**zpr1 – Zinc finger protein ZPR1, Danio rerio**

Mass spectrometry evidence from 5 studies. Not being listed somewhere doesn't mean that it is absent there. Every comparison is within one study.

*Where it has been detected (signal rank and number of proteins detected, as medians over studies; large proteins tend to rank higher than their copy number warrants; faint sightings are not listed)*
* PAC2 cells: #1500 of 6400 (1 study)
* atrium: #2800 of 5300 (1 study)
* ventricle: #3000 of 5000 (1 study)
* sperm: #3200 of 4700 (1 study)
* larval trunk: #3500 of 5700 (1 study)
* liver: #3500 of 5200 (1 study)

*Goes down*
* day 14 (stationary phase) vs day 8 (exponential phase), in zebrafish PAC2 embryonic cell line cultured cells: 1.8-fold (n=4)
* day 28 (late stationary phase) vs day 4 (early exponential phase), in zebrafish PAC2 embryonic cell line cultured cells: 2.8-fold (n=3)
* day 18 (early stationary phase) vs day 7 (mid-exponential phase), in zebrafish PAC2 embryonic cell line cultured cells: 2.5-fold (n=3)